## SINHCAF (SIN3-HDAC complex-associated factor) in Homo sapiens

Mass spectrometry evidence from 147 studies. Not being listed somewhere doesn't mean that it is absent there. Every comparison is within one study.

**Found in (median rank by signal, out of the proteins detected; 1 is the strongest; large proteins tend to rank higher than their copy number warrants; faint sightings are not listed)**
- cancer cell lines; no. 2500 of 7300 (1 study)
- NT2-D1 cells; no. 2200 of 4800 (1 study)
- induced pluripotent stem cells; no. 2800 of 7700 (13 studies, middle half 2100 to 3600)
- neural progenitor cells; no. 3100 of 7500 (2 studies, 2700 to 3600)
- neural stem cells; no. 3400 of 8400 (2 studies, 2900 to 3800)
- SUM159PT cells; no. 3100 of 6400 (1 study)
- Kasumi-1 cells; no. 2600 of 4500 (1 study)
- MOLM-13 cells; no. 2400 of 3800 (1 study)
- H9 embryonic stem cells; no. 2700 of 4600 (1 study)
- embryoid bodies; no. 3400 of 7200 (1 study)
- trophectoderm-like cells; no. 3700 of 8600 (1 study)
- iPSC-derived cardiac cells; no. 3600 of 6800 (1 study)
- HCT116 cells; no. 4100 of 8700 (5 studies, 2200 to 5000)
- embryonic stem cells; no. 3800 of 7200 (5 studies, 2500 to 5000)
- stem cell-derived cerebral organoids; no. 3300 of 5600 (1 study)
- MV4-11 cells; no. 3800 of 7400 (1 study)
- iPSC-derived neurons; no. 3600 of 6300 (2 studies, 2800 to 4400)
- iPS cells; no. 3900 of 7100 (2 studies, 2900 to 4900)
- Merkel cell carcinoma xenograft tumor (Homo sapiens with Mus musculus); no. 4800 of 11000 (1 study)
- Flp-In T-REx 293 cells; no. 4200 of 8300 (1 study)
- SEM cells; no. 4300 of 8100 (1 study)
- SNU-C5 cells (Homo sapiens with Escherichia coli); no. 4600 of 9100 (1 study)
- MOLT-4 cells; no. 3400 of 5000 (1 study)
- SNU-C5 cells; no. 4300 of 8000 (1 study)
- HT-29 cells; no. 4100 of 7100 (2 studies, 3400 to 4800)
- HaCaT cells; no. 3700 of 5800 (1 study)
- iPSC-derived cardiomyocytes; no. 5100 of 11000 (1 study)
- MD55A3 cells; no. 4300 of 7700 (1 study)
- SH-SY5Y cells; no. 4600 of 8900 (6 studies, 3700 to 6500)
- SK-N-BE(2) cells; no. 4100 of 6800 (2 studies, 3800 to 4300)
- RKO cells; no. 4100 of 7000 (1 study)
- lymphoma cell lines; no. 4700 of 9100 (1 study)
- THP-1 cells; no. 4000 of 6600 (2 studies, 3900 to 4200)
- JeKo-1 cells; no. 3700 of 5500 (1 study)
- LS180 cells; no. 5300 of 11000 (1 study)
- A549-ACE2 cells; no. 4000 of 6300 (1 study)
- HaCaT cells (Homo sapiens with Human alphaherpesvirus 1); no. 3900 of 5800 (1 study)
- pluripotent stem cells; no. 3900 of 5600 (1 study)
- KM12 cells; no. 4300 of 6700 (1 study)
- HAP1 cells; no. 4500 of 7100 (6 studies, 4100 to 5100)
- HEK293 cells; no. 4800 of 8200 (9 studies, middle half 4200 to 5600)
- HEK293T cells; no. 4700 of 7700 (6 studies, 3100 to 6700)
- SW480 cells; no. 4800 of 8200 (2 studies, 4600 to 5100)
- NCI-H660 cells; no. 5200 of 9500 (1 study)
- D283 Med cells; no. 5300 of 9600 (1 study)
- MIA PaCa-2 cells; no. 5100 of 8600 (1 study)
- MelJuSo cells; no. 4600 of 6700 (1 study)
- T-ALL cells; no. 4900 of 7500 (1 study)
- SW620 cells; no. 5000 of 7900 (1 study)
- RC-K8 cells; no. 5000 of 7800 (1 study)
- SU.86.86 cells; no. 5200 of 7900 (1 study)
- OVCAR-3 cells; no. 5400 of 8700 (2 studies, 4300 to 6600)
- MCF-7 cells; no. 5000 of 7400 (3 studies, 3200 to 5500)
- KYSE-270 cells; no. 5300 of 8300 (1 study)
- HT-1080 cells; no. 5500 of 8900 (1 study)
- OPM-2 cells; no. 5300 of 8100 (1 study)
- Jurkat cells; no. 5200 of 7600 (4 studies, 2400 to 5400)
- urothelial cells; no. 5200 of 7500 (1 study)
- LP-1 cells; no. 5400 of 8100 (1 study)
- LNCaP cells; no. 5600 of 8800 (1 study)
- 293T cells; no. 5200 of 7600 (1 study)
- mobilized peripheral blood CD34+ cells; no. 5500 of 8300 (1 study)
- MDA-MB-468 cells; no. 6300 of 11000 (1 study)
- Huh7 cells; no. 5300 of 7600 (3 studies, 4000 to 5300)
- U2OS cells; no. 5500 of 8300 (2 studies, 5200 to 5900)
- HepG2 cells; no. 5400 of 7800 (3 studies, 4500 to 5500)
- leukemic stem/progenitor cells; no. 5400 of 7800 (1 study)
- HEK293 Flp-In cells; no. 5600 of 8400 (1 study)
- 1321N1 cells; no. 6500 of 11000 (1 study)
- PANC-1 cells; no. 5800 of 8400 (1 study)
- SW1463 cells; no. 6000 of 8600 (1 study)
- SK-MEL-28 cells; no. 7100 of 11000 (1 study)

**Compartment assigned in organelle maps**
- nucleus; U2OS cells, NCI-H1568 cells, NCI-H1975 cells, NCI-H2009 cells, Flp-In 293 cells

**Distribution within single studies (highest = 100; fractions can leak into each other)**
- SUM149PT cells 100, CAL-51 cells 78, BT-20 cells 72, HCC1143 cells 67, down to MDA-MB-157 cells 35
- SUM185PE cells 100, HCC1599 cells 97, HCC2157 cells 77, MDA-MB-231 cells 67, down to MDA-MB-453 cells 48
- induced pluripotent stem cells 100, embryoid bodies 95, foreskin fibroblasts 18
- induced pluripotent stem cells 100, HT-29 cells 65, RKO cells 44
- embryonic stem cells 100, embryoid bodies 61, foreskin fibroblasts 34
- induced pluripotent stem cells 100, iPSC-derived endothelial cells 5, HUVEC 4
- fractions of neural stem cells: nucleus 100, whole 56, cytosol 43

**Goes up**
- EBV infection (2 days) vs uninfected, in primary B cells isolated from human peripheral blood and cultured: 1.7× (n=3)
- WEHI-092 (10 µM, 6 h) vs DMSO, in human DLD-1 colorectal cancer cells: 1.7× (n=5)
- WEHI-092 (6 h) vs DMSO, in human DLD-1 colorectal adenocarcinoma cells: 1.7× (n=5)
- CB039 (24 h) vs DMSO, in human HCT-116 colon cancer cells: 1.7× (n=4)
- indisulam (24 h) vs DMSO, in human HCT116 cells: 1.8× (n=6)
- heat shock vs control, in crude chromatin fraction of human HEK293 cells: 1.9× (n=3)
- heat shock followed by recovery vs control, in crude chromatin fraction of human HEK293 cells: 2.1× (n=3)
- MG132 vs untreated, in wild type, in human HEK293 cells: 2.1× (n=3)
- MG132 vs DMSO in cysteine-free medium, in human HEK293T cells: 2.2× (n=4)
- vaccinia virus 6 h vs 18 h mock, in human HFFF-TERT fibroblasts: 1.4× (n=3)
- MG132 (from 2 h after infection) vs no MG132, in vaccinia virus infection at 12 h, in human HFFF-TERT fibroblasts: 2.5× (n=3)
- iPSC 201B7 vs parental dermal fibroblasts, in human induced pluripotent stem cells 201B7 vs human dermal fibroblasts HDF1388 in culture: quantified only in iPSC (n=3)
- LPS (6 h) vs unstimulated, in human iPSC-derived macrophages (KOLF2 line) differentiated in culture: 2.6× (n=3)
- large cell neuroendocrine carcinoma vs adenocarcinoma, in early-stage non-small cell lung cancer tumours: 1.9× (n=10)
- stimulation (anti-CD3/CD28, IL-12, IL-18, 18 h) vs IL-2 only, in IL-2 expanded human MAIT cells isolated from blood and cultured: 4× (n=4)

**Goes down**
- gefitinib (48 h) vs untreated, both with control siRNA, in human A431 epidermoid carcinoma cells: 1.6× (n=3)
- SARS-CoV-2 infection (24 h) vs uninfected, in human A549-ACE2 cells: 1.8× (n=2)
- 3D culture vs 2D adherent culture, control shGFP cells, in human A673 Ewing sarcoma cells: 1.4× (n=3)
- SARS-CoV-2 infection (24 h) vs mock, in human Calu-3 cells: 1.8× (n=3)
- cortical organoids (IDMA medium) vs undifferentiated iPSCs, in 10-week cortical organoids differentiated from human induced pluripotent stem cells vs human induced pluripotent stem cells (UCLiOO017-A-1 line): quantified only in iPSC (n=3)
- embryoid body differentiation vs undifferentiated stem cells, in embryoid bodies differentiated from human HS980 embryonic stem cells vs human HS980 embryonic stem cells: 1.7× (n=3)
- polychromatophilic stage vs late basophilic stage, in FACS-sorted erythroid cells from in vitro differentiation of human CD34+ hematopoietic stem and progenitor cells: quantified only in LBaso (n=4)
- BRG1 knockout after 8 months vs early time point, in human HCT116 colorectal cancer cells: 1.4× (n=2)
- BI03058451 (1 µM, 24 h) vs DMSO, in human HEK293 cells: 2.7× (n=3)
- cycloheximide (100 µg/ml, 24 h) vs DMSO, in human HEK293 cells: 3.1× (n=3)
- CC-885 (1 µM, 24 h) vs DMSO, in human HEK293 cells: 2.5× (n=3)
- chronic heat stress 39 °C for 1 day vs 37 °C, Hsp90β knockout, in human HEK293T cells: 1.5× (n=3)
- chronic heat stress 39 °C for 4 days vs 37 °C, Hsp90β knockout, in human HEK293T cells: 1.8× (n=3)
- acetaminophen plus interleukin-6 vs interleukin-6 alone, in human HepG2 hepatoma cells: 2× (n=3)
- acetaminophen vs DMSO vehicle, in human HepG2 hepatoma cells: 2.6× (n=3)
- PHD2 and GSTP1 double knockout vs control, in human HT29 colorectal cancer cells: 1.5× (n=3)
- Zika virus infection vs mock, in empty-vector control cells, in human Huh7.5 hepatoma cells transduced with lentivirus: quantified only in control mock (n=4)
- induced hepatocytes vs iPSCs, both control, in induced hepatocytes differentiated from human iPSCs in culture vs human induced pluripotent stem cells: 9.1× (n=5)
- Ngn2-induced neurons (18 days) vs hiPSCs, in human hiPSC-derived Ngn2-induced neurons vs human hiPSCs: 30× (n=2)
- day 1 vs day 0 of neuronal differentiation, in H9 human embryonic stem cells differentiating into induced neurons by NGN2 induction: 2.5× (n=2)
- day 2 vs day 0 of neuronal differentiation, in H9 human embryonic stem cells differentiating into induced neurons by NGN2 induction: 2.6× (n=2)
- day 4 vs day 0 of neuronal differentiation, in H9 human embryonic stem cells differentiating into induced neurons by NGN2 induction: 2.5× (n=2)
- day 6 vs day 0 of neuronal differentiation, in H9 human embryonic stem cells differentiating into induced neurons by NGN2 induction: 2.4× (n=2); this study has 3 more such comparisons
- day 7 of neuronal induction vs undifferentiated iPSCs, in human iPSC-derived cells carrying doxycycline-inducible NGN2, cultured feeder-free: 5.7× (n=3)
- day 14 of neuronal induction vs undifferentiated iPSCs, in human iPSC-derived cells carrying doxycycline-inducible NGN2, cultured feeder-free: 5.1× (n=3)
- iPSC-derived endothelial cells (day 21) vs undifferentiated iPSCs, in human iPSC-derived endothelial cells vs human induced pluripotent stem cells: 21× (n=3)
- day 17 of differentiation vs day 0, in human induced pluripotent stem cells differentiated into keratinocytes in culture: 3.6× (n=5)
- day 10 of neuronal differentiation vs undifferentiated iPSCs, in human KOLF2.1J iPSCs differentiated into neurons in culture: 1.6× (n=5)
- day 14 of neuronal differentiation vs undifferentiated iPSCs, in human KOLF2.1J iPSCs differentiated into neurons in culture: 2.7× (n=5)
- day 21 of neuronal differentiation vs undifferentiated iPSCs, in human KOLF2.1J iPSCs differentiated into neurons in culture: 5.1× (n=5)
- day 3 vs day 0 of doxycycline-induced NGN3 differentiation, in human NGN3-inducible iPSC-derived neurons (NGN3m line) differentiated in culture: 2× (n=3)
- day 5 vs day 0 of doxycycline-induced NGN3 differentiation, in human NGN3-inducible iPSC-derived neurons (NGN3m line) differentiated in culture: 1.8× (n=3)
- day 11 of differentiation vs day 0 iPSCs, in human Ff-I01 iPSCs differentiated into hepatocyte-like cells in 2D culture: 1.7× (n=3)
- day 13 of differentiation vs day 0 iPSCs, in human Ff-I01 iPSCs differentiated into hepatocyte-like cells in 2D culture: 3.2× (n=3)
- day 17 of differentiation vs day 0 iPSCs, in human Ff-I01 iPSCs differentiated into hepatocyte-like cells in 2D culture: 4× (n=2)
- day 21 of differentiation vs day 0 iPSCs, in human Ff-I01 iPSCs differentiated into hepatocyte-like cells in 2D culture: 3.3× (n=3)
- 10 nM R1881 vs ethanol vehicle, in human LNCaP cells grown in charcoal-stripped serum medium: 2.9× (n=3)
- compound T (48 h) vs DMSO, in human LNCaP cells: 5.2× (n=3)
- day 15 of differentiation vs day 0, wild type, in human LUHMES cells differentiated towards neurons in culture: 1.9× (n=3)
- STARD7 shRNA knockdown vs control shRNA, in human MCF7 breast cancer cells: 1.7× (n=3)
- tamoxifen-resistant (TAMR) vs parental, both serum-starved and unstimulated, in human MCF7 breast cancer cells: 2.4× (n=3)
- long-term estrogen-deprived (LTED) cells in their own estrogen-free medium vs parental cells in normal medium, in human MCF7 breast cancer cells: 1.6× (n=3)
- wheldone (1 µM, 24 h) vs DMSO, in human OVCAR3 ovarian cancer cells: 1.6× (n=3)
- RMC-7977 (24 h) vs DMSO, in human PANC-1 pancreatic cancer cells: 1.7× (n=3)
- RMC-7977 (168 h) vs DMSO, in human PANC-1 pancreatic cancer cells: 2.3× (n=3)
- 5 uM brequinar (24 h) vs DMSO, in human PaTu-8902 pancreatic cancer cells: 1.5× (n=3)
- 500 nM brequinar (24 h) vs DMSO, in human PaTu-8988T pancreatic cancer cells: 1.3× (n=3)
- 5 uM brequinar (24 h) vs DMSO, in human PaTu-8988T pancreatic cancer cells: 2.3× (n=3)
- compound T (48 h) vs DMSO, in human PC3 cells: 2× (n=3)
- day 3 vs day 0 of neuronal induction, 2D culture, in human ReNcell neural stem cells differentiated into neurons: 2.7× (n=2)
- day 8 vs day 0 of neuronal induction, 2D culture, in human ReNcell neural stem cells differentiated into neurons: 3× (n=2)
- day 18 vs day 0 of neuronal induction, 2D culture, in human ReNcell neural stem cells differentiated into neurons: 3.2× (n=2)
- day 3 vs day 0 of neuronal induction, 3D culture, in human ReNcell neural stem cells differentiated into neurons: 2.3× (n=2); this study has 2 more such comparisons
- CTCF degradation by IAA (24 h) vs untreated, in human SEM B-cell acute lymphoblastic leukemia cells carrying an auxin-inducible degron on CTCF: 1.3× (n=3)
- CTCF degradation by IAA (48 h) vs untreated, in human SEM B-cell acute lymphoblastic leukemia cells carrying an auxin-inducible degron on CTCF: 1.3× (n=3)
- differentiated vs undifferentiated, wild type, in human SH-SY5Y neuroblastoma cells: quantified only in Undiff WT (n=3)
- differentiation for 10 days vs undifferentiated, wild type, in human SH-SY5Y neuroblastoma cells: 1.9× (n=3)
- hypoxia vs normoxia, both at pH 6.4, in human SW1222 colorectal cancer cells: 2× (n=3)
- acidic pH 6.4 vs pH 7.4, both in hypoxia, in human SW1222 colorectal cancer cells: 2.4× (n=3)
- MVA infection (12 h) vs mock-infected (12 h), in PMA-differentiated human THP-1 macrophages: 2.6× (n=2)
- MVA infection with cytosine arabinoside (12 h) vs mock-infected (12 h), in PMA-differentiated human THP-1 macrophages: 2.2× (n=2)
- heat-inactivated MVA (12 h) vs mock-infected (12 h), in PMA-differentiated human THP-1 macrophages: 1.6× (n=2)
- 2% DMSO vs N2B27 medium without DMSO, in human naive pluripotent stem cells differentiated in 2D culture toward trophectoderm: 2.2×
- H2O2 (60 min) vs untreated, in chromatin fraction of human U2OS cells: 1.9× (n=4)
- 1 nM R1881 for 28 h vs DMSO, in human VCaP prostate cancer cells after 2 days in hormone-deprived medium: 1.6× (n=3)

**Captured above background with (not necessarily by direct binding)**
- HDAC1-FLAG pull-down vs control pull-down, in anti-FLAG pull-downs from human HAP1 cells: quantified only in HDAC1-FLAG (n=3)
- anti-IGF2BP3 pull-down vs control IgG, DMSO vehicle, in anti-IGF2BP3 or control IgG immunoprecipitates from human HCT116 cells: quantified only in IGF2BP3 DMSO (n=3)
- anti-IGF2BP3 pull-down vs control IgG, tunicamycin, in anti-IGF2BP3 or control IgG immunoprecipitates from human HCT116 cells: quantified only in IGF2BP3 tunicamycin (n=3)
- anti-IGF2BP3 pull-down with RNase wash vs control IgG, DMSO vehicle, in anti-IGF2BP3 or control IgG immunoprecipitates from human HCT116 cells: quantified only in IGF2BP3 DMSO RNase (n=3)
- K57A-Rlig1 pull-down vs bead control, unstressed cells, in pull-downs with recombinant K57A-Rlig1 from lysates of human HEK293 Rlig1-knockout cells vs pull-downs with beads alone from lysates of human HEK293 Rlig1-knockout cells: quantified only in K57A-Rlig1 (n=3)
- CXXC1 pull-down vs IgG control, in anti-IgG, anti-CXXC1 and anti-SETD1 immunoprecipitations from human multiple myeloma cells: quantified only in CXXC1 IP (n=4)
- TurboID-TRIM52 pull-down vs TurboID-EGFP pull-down, both with epoxomicin, in streptavidin pull-downs of biotinylated proteins from human RKO cells expressing TurboID-TRIM52 vs streptavidin pull-downs of biotinylated proteins from human RKO cells expressing TurboID-EGFP: 3.6× (n=3)
- Flag-Tet2CD pull-down vs empty vector pull-down, in anti-FLAG pull-downs from human SW620 colon cancer cells: 3× (n=3, technical repeats)

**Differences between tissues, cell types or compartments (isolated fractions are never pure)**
- nucleus vs cytosol, resting cells, in Homo sapiens CD4+ T cells: 10× higher (n=3)
- fibroblasts vs iPSCs, in Homo sapiens: 5.6× lower (n=3)
- foreskin fibroblasts vs HS980 embryonic stem cells, in Homo sapiens: 2.9× lower (n=3)
- HT-29 cells vs iPSCs, in Homo sapiens: 1.5× lower (n=3)
- HUVECs vs iPSCs, in Homo sapiens: 19× lower (n=3)
- nucleus vs whole cell input, in human neural stem cells: 1.7× higher (n=4)
- nucleus vs cytosol, in human neural stem cells: 2.1× higher (n=4)
- RKO cells vs iPSCs, in Homo sapiens: 2.2× lower (n=3)

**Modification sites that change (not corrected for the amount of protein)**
- K110 acetylation (Q9NP50): MS-275 (3 µM, 24 h) vs untreated, in human HAP1 cells: 1.6× higher (n=3)
- K199 acetylation (Q9NP50): HDAC3 knockout with catalytically inactive HDAC3 vs wild type, in human HAP1 cells: 1.5× higher (n=3)
- T218 phosphorylation (Q9NP50): copanlisib (24 h) vs vehicle control (24 h), in human pancreatic ductal adenocarcinoma cells: 3.1× lower (n=3)
- T218 phosphorylation (Q9NP50): copanlisib plus subasumstat (24 h) vs vehicle control (24 h), in human pancreatic ductal adenocarcinoma cells: 2.3× lower (n=3)